Bos taurus Legumain (LGMN) [Q95M12]

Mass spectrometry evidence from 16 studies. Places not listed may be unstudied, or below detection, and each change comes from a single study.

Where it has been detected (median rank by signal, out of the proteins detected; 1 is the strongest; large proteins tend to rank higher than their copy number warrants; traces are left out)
- liver [rank 130 of 720 (1 study)]
- rumen wall [rank 130 of 560 (1 study)]
- kidney [rank 460 of 5200 (1 study)]
- myoblasts [rank 450 of 4800 (1 study)]
- endometrial epithelial cells [rank 690 of 1700 (1 study)]
- peripheral blood lymphocytes [rank 780 of 1900 (1 study)]
- cottage cheese (microbial community with Bos taurus) [rank 490 of 700 (1 study)]
- vitreous humor [rank 650 of 1200 (1 study)]
- corpus luteum [rank 940 of 1700 (1 study)]
- testis [rank 1700 of 4400 (1 study)]
- granulosa cells [rank 1600 of 4100 (1 study)]
- sperm [rank 1300 of 2100 (2 studies, 1100 to 1400)]
- anterior pituitary [rank 1700 of 3800 (1 study)]
- rumen epithelium [rank 1800 of 3000 (1 study)]
- submandibular gland [rank 2000 of 3100 (1 study)]

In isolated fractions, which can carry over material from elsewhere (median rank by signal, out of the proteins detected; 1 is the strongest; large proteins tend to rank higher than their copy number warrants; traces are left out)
- seminal plasma, extracellular vesicles [rank 520 of 1800 (1 study)]

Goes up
- dexamethasone vs untreated, in culture medium of knee articular cartilage explants from 1-2-week-old calves: 3.3× (n=3)
- estrous cycle day >18 vs day 13-17 (regression), in corpus luteum of German Fleckvieh dairy cows: 2.7× (n=8)

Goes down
- high plane of nutrition vs moderate plane of nutrition, in anterior pituitary gland of 21-week-old Angus heifer calves: 1.6× (n=12)
- pokeweed mitogen (48 h) vs unstimulated, in BNP immune deviant cows, in peripheral blood lymphocytes of cows whose calves had bovine neonatal pancytopenia (immune deviant phenotype): 8.7× (n=2)